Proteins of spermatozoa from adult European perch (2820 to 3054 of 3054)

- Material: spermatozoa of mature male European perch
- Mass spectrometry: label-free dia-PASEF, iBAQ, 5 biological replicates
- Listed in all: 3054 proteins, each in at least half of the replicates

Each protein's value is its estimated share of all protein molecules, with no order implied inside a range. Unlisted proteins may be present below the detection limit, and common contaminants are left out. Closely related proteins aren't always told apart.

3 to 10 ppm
Lymphoid-restricted membrane protein (A0A484C480); Doublecortin domain-containing protein (A0A484C5D7); FERM domain-containing protein (A0A484CCW0); non-specific serine/threonine protein kinase (A0A484CIL2); E3 ubiquitin-protein ligase HERC1 (A0A484CJH0); RING finger protein 17 (A0A484CSJ2); NADH-ubiquinone oxidoreductase 75 kDa subunit, mitochondrial (A0A484CVB2); SH3 and multiple ankyrin repeat domains protein 3 (A0A484D313); Transient receptor potential cation channel, subfamily M, member 1b (A0A484D4P9); Protein 4.1 (A0A484D935); Cingulin (A0A484D980); PDZ domain-containing protein (A0A484DAB0); Histone acetyltransferase (A0A484DAH2).
Glutamate receptor (A0A484DEC7); Ubiquitin carboxyl-terminal hydrolase (A0A484DFM0); non-specific serine/threonine protein kinase (A0A484DG44); Homeobox domain-containing protein (A0A484DHR8); non-specific serine/threonine protein kinase (A0A484DP59); HECT domain-containing protein (A0A484DPZ0); Myosin motor domain-containing protein (A0A6A5DWM7); Pentacotripeptide-repeat region of PRORP domain-containing protein (A0A6A5E4L8); Cadherin domain-containing protein (A0A6A5E715); DUF4549 domain-containing protein (A0A6A5E8E2); Uncharacterized protein (A0A6A5EC09); Zinc finger FYVE domain-containing protein 26 (A0A6A5EEV3); Eukaryotic translation initiation factor 3 subunit C (A0A6A5EIZ3).
Methylcytosine dioxygenase TET (A0A6A5ENX6); FYVE and coiled-coil domain-containing protein 1 (A0A6A5EUS2); Conserved oligomeric Golgi complex subunit 1 (A0A6A5EWE8); Tyrosine-protein kinase receptor (A0A6A5EZX3); Alpha-1,4 glucan phosphorylase (A0A6A5F0C9); HMG box domain-containing protein (A0A6A5F9X9); UBA domain-containing protein (A0A6A5FIC3); Methylcytosine dioxygenase TET (EPR50_G00018170); Eosinophil peroxidase (EPR50_G00045300); Collagen alpha-6(VI) chain (EPR50_G00058770); Tubulin polyglutamylase TTLL4 (EPR50_G00114530); Uncharacterized protein (EPR50_G00124670); SAM domain-containing protein (EPR50_G00157170).
CKK domain-containing protein (EPR50_G00158980); UDENN domain-containing protein (EPR50_G00198010); Microtubule-associated protein (EPR50_G00220010); Anaphase-promoting complex subunit 4-like WD40 domain-containing protein (PFLUV_G00000390); Desmoplakin SH3 domain-containing protein (PFLUV_G00007240); Ig-like domain-containing protein (PFLUV_G00087620); RING-type domain-containing protein (PFLUV_G00090880); Actin interacting protein 3-like C-terminal domain-containing protein (PFLUV_G00129640); Tyrosine-protein kinase (PFLUV_G00178440); Myosin-11 (PFLUV_G00181410); Voltage-dependent N-type calcium channel subunit alpha (PFLUV_G00199040); PDZ domain-containing protein (PFLUV_G00204390); CHAT domain-containing protein (PFLUV_G00205230).
Papilin (PFLUV_G00229580); GRIP domain-containing protein (PFLUV_G00229820); PH domain-containing protein (PFLUV_G00237570); SMP-LTD domain-containing protein (PFLUV_G00245930); VWFD domain-containing protein (PFLUV_G00265940).

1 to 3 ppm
BRCT domain-containing protein (A0A484C1L2); Transformation/transcription domain-associated protein (A0A484C340); VWFA domain-containing protein (A0A484C3U1); V-SNARE coiled-coil homology domain-containing protein (A0A484C5E2); Uncharacterized protein (A0A484C7B9); Calponin-homology (CH) domain-containing protein (A0A484C972); EGF-like domain-containing protein (A0A484CAF9); Calponin-homology (CH) domain-containing protein (A0A484CAH3); C2 domain-containing protein (A0A484CAH5); Lysosomal-trafficking regulator (A0A484CAM2); Calponin-homology (CH) domain-containing protein (A0A484CAP2); FH2 domain-containing protein (A0A484CC99); PH domain-containing protein (A0A484CCR1); Vitellogenin domain-containing protein (A0A484CF85); C2H2-type domain-containing protein (A0A484CFE0); UBC core domain-containing protein (A0A484CGF5); Protein kinase domain-containing protein (A0A484CGY6); Myosin-9 (A0A484CKJ0); Down syndrome cell adhesion molecule a (A0A484CLG3); Ryanodine receptor 1 (A0A484CM94); C3H1-type domain-containing protein (A0A484CMX1); Protein furry homolog (A0A484CN59); CUB and sushi domain-containing protein 2 (A0A484CQV8); LIM zinc-binding domain-containing protein (A0A484CQZ1); Ig-like domain-containing protein (A0A484CSK5).
Centromere protein J C-terminal domain-containing protein (A0A484CUN7); Dedicator of cytokinesis protein 9 (A0A484CV92); EGF-like domain-containing protein (A0A484CVF5); Unconventional myosin-X-like (A0A484CVR3); HECT-type E3 ubiquitin transferase (A0A484CZP6); Protein furry homolog-like (A0A484CZV0); Epidermal growth factor receptor substrate 15 (A0A484CZV7); Tyrosine-protein kinase (A0A484D098); Titin (A0A484D286); Uncharacterized protein (A0A484D625); Sema domain-containing protein (A0A484D700); [histone H3]-lysine(4) N-methyltransferase (A0A484D7D2); AAA+ ATPase domain-containing protein (A0A484D9L0); non-specific serine/threonine protein kinase (A0A484DAA7); VWFC domain-containing protein (A0A484DFA0); Sulfatase N-terminal domain-containing protein (A0A484DFE0); PR domain zinc finger protein 2 (A0A484DFJ8); Protein furry homolog (A0A484DGS8); Ubiquitin-like domain-containing protein (A0A484DIK7); RAVE complex protein Rav1 C-terminal domain-containing protein (A0A484DQ62); Rho GTPase-activating protein 21 (A0A6A5DPG4); Pecanex-like protein (A0A6A5DQD4); Centrosomin N-terminal motif 1 domain-containing protein (A0A6A5DUC6); Myosin VIIAb (A0A6A5DV76); acetyl-CoA carboxylase (A0A6A5DW48).
C2 domain-containing protein (A0A6A5DWY1); C2 NT-type domain-containing protein (A0A6A5DXJ9); Desmoplakin SH3 domain-containing protein (A0A6A5DY47); AAA+ ATPase domain-containing protein (A0A6A5DYU9); AAA+ ATPase domain-containing protein (A0A6A5DZL4); Dedicator of cytokinesis protein 1 (A0A6A5E0I6); Myomesin-1 (A0A6A5E248); DNA helicase (A0A6A5E3K6); folate gamma-glutamyl hydrolase (A0A6A5E4V8); EGF-like domain-containing protein (A0A6A5E642); FAT atypical cadherin 3b (A0A6A5E732); FERM domain-containing protein (A0A6A5EBX3); Dynamin-binding protein (A0A6A5ED24); E3 ubiquitin-protein ligase UBR5 (A0A6A5EDX1); Afadin (A0A6A5EF16); Ankyrin-3-like (A0A6A5EHU8); Clathrin heavy chain (A0A6A5EJA9); Neuroblastoma-amplified sequence (A0A6A5EKJ0); Catenin beta-1 (A0A6A5EKP4); Kinesin motor domain-containing protein (A0A6A5EQB4); DNA-directed RNA polymerase subunit (A0A6A5EQN3); E3 ubiquitin-protein ligase listerin (A0A6A5ERD1); Ryanodine receptor 3 (A0A6A5ERV9); Spectrin beta chain (A0A6A5ESH2); Ubiquitin carboxyl-terminal hydrolase 47 (A0A6A5EU38).
UDP-N-acetylglucosamine--peptide N-acetylglucosaminyltransferase 110 kDa subunit (A0A6A5EU65); Nuclear mitotic apparatus protein 1 N-terminal hook domain-containing protein (A0A6A5EW19); Nuclear condensin complex subunit 3 C-terminal domain-containing protein (A0A6A5EZ39); Rho GTPase-activating protein 7 (A0A6A5EZ54); Vitellogenin domain-containing protein (A0A6A5EZF6); Plectin (A0A6A5F1H2); Neurabin-1-like (A0A6A5F2W9); Tensin-3-like (A0A6A5F366); Obscurin (A0A6A5F596); Titin (A0A6A5F683); UBR-type domain-containing protein (A0A6A5F704); FAT atypical cadherin 2 (A0A6A5F7G2); [histone H3]-lysine(4) N-methyltransferase (A0A6A5F8U6); Protein-glutamine gamma-glutamyltransferase 2 (A0A6A5FAA9); Membrane-associated guanylate kinase, WW and PDZ domain-containing protein 2 (A0A6A5FB19); Plectin-like (A0A6A5FD58); Spectrin beta chain (A0A6A5FDZ8); Otogelin-like protein (A0A6A5FEF5); Inositol 1,4,5-trisphosphate receptor (A0A6A5FEX1); Nuclear receptor corepressor 2 (A0A6A5FJ33); Cytoplasmic dynein 2 heavy chain 1 (A0A6A5FKE8); Kinesin motor domain-containing protein (A0A6A5FKL3); Alpha-protein kinase 3 (A0A6A5FKN4); Rootletin-like coiled-coil domain-containing protein (A0A6A5FLX2); Myosin-9 (A0A6A5FMA8).
Myosin motor domain-containing protein (A0A6A5FNC6); C2 domain-containing protein (A0A6A5FQF3); Roundabout, axon guidance receptor, homolog 1 (Drosophila) (A0A6A5FRB5); Spectrin beta chain (A0A6A5FRD3); Structural maintenance of chromosomes protein (A0A6A5FRK4); ADAMTS-like protein 3 (EPR50_G00001180); Usherin (EPR50_G00006290); Microtubule-associated protein 1A (EPR50_G00008470); PDZ domain-containing protein (EPR50_G00030240); DH domain-containing protein (EPR50_G00042140); Calcineurin-binding protein cabin-1 MEF2-binding domain-containing protein (EPR50_G00048110); Centrosomal protein 78 (EPR50_G00052420); G-protein coupled receptors family 2 profile 2 domain-containing protein (EPR50_G00055830); Sema domain-containing protein (EPR50_G00086490); FYVE, RhoGEF and PH domain-containing protein 6 (EPR50_G00087100); Ciliary rootlet coiled-coil, rootletin family member 2 (EPR50_G00093600); Obscurin (EPR50_G00099190); Rab-GAP TBC domain-containing protein (EPR50_G00102830); Uncharacterized protein (EPR50_G00103120); Actin interacting protein 3-like C-terminal domain-containing protein (EPR50_G00159870); Laminin G domain-containing protein (EPR50_G00167550); Zonadhesin (EPR50_G00199520); Spectrin beta chain, non-erythrocytic 5 (EPR50_G00201240); Kinesin motor domain-containing protein (EPR50_G00207010); Pleckstrin homology domain-containing family H member 1 (EPR50_G00207140).
KASH domain-containing protein (EPR50_G00209350); Death domain-containing protein (EPR50_G00211480); DNA-dependent protein kinase catalytic subunit (EPR50_G00222490); SH3 domain-containing protein (EPR50_G00227660); SET binding factor 1 (EPR50_G00234110); Striated muscle preferentially expressed protein kinase-like (EPR50_G00238740); Dystrophin (EPR50_G00239200); VPS9 domain-containing protein (EPR50_G00241290); ubiquitinyl hydrolase 1 (PFLUV_G00002290); PDZ domain-containing protein (PFLUV_G00002720); Myosin motor domain-containing protein (PFLUV_G00004650); Polycystin-1 (PFLUV_G00005700); Collagen IV NC1 domain-containing protein (PFLUV_G00015570); PDZ domain-containing protein (PFLUV_G00017430); N-acetylated alpha-linked acidic dipeptidase 2 (PFLUV_G00021130); MPN domain-containing protein (PFLUV_G00021830); [histone H3]-lysine(4) N-methyltransferase (PFLUV_G00022030); Dedicator of cytokinesis protein 10 (PFLUV_G00022350); Usherin (PFLUV_G00034130); Golgin subfamily B member 1-like (PFLUV_G00036960); Dynein heavy chain 1, axonemal (PFLUV_G00040240); Zinc finger piccolo-type domain-containing protein (PFLUV_G00044870); DNA helicase (PFLUV_G00049400); Bromodomain adjacent to zinc finger domain protein 2A (PFLUV_G00056170); Hemicentin-2 (PFLUV_G00065170).
CAP-Gly domain-containing protein (PFLUV_G00070900); protein-tyrosine-phosphatase (PFLUV_G00094230); Protein piccolo-like (PFLUV_G00096910); Rab-GAP TBC domain-containing protein (PFLUV_G00106560); Calponin-homology (CH) domain-containing protein (PFLUV_G00106950); Microtubule-associated tumor suppressor 1 homolog (PFLUV_G00116920); Protocadherin Fat 4 (PFLUV_G00126760); Synaptotagmin-like protein 5 (PFLUV_G00146390); Uncharacterized protein (PFLUV_G00147180); Telomere-associated protein Rif1 N-terminal domain-containing protein (PFLUV_G00149020); 1-phosphatidylinositol-3-phosphate 5-kinase (PFLUV_G00149410); Trichohyalin-like (PFLUV_G00150220); C2H2-type domain-containing protein (PFLUV_G00155450); Collagen IV NC1 domain-containing protein (PFLUV_G00168700); USP domain-containing protein (PFLUV_G00177210); Bromo domain-containing protein (PFLUV_G00193920); Midasin (PFLUV_G00208380); SEC7 domain-containing protein (PFLUV_G00219800); Vitellogenin domain-containing protein (PFLUV_G00228560); KASH domain-containing protein (PFLUV_G00228610); DUF4592 domain-containing protein (PFLUV_G00236800); RING-type E3 ubiquitin transferase (PFLUV_G00239460); Rho guanine nucleotide exchange factor 4 (PFLUV_G00251840).

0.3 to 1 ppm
SH3 domain-containing protein (A0A6A5EKR7); Vitellogenin domain-containing protein (A0A6A5ERL8); Titin (EPR50_G00113850); Titin (PFLUV_G00150350); Titin-like (PFLUV_G00150840).